== LOC100281701 (RuBisCO large subunit-binding protein subunit alpha) in Zea mays [B6SXW8] ==

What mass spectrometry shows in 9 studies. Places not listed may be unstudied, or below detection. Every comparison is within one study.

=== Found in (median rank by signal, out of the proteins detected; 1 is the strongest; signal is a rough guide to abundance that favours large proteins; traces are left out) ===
- root | rank 230 of 1000 (5 studies, 110 to 540)
- root (Zea mays with Herbaspirillum seropedicae) | rank 300 of 1000 (1 study)
- leaf | rank 380 of 1500 (3 studies, 130 to 530)
- embryo | rank 500 of 1700 (1 study)

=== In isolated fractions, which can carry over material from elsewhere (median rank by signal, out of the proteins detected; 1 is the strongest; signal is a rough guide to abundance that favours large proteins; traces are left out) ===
- root, soluble fraction | rank 210 of 1100 (1 study)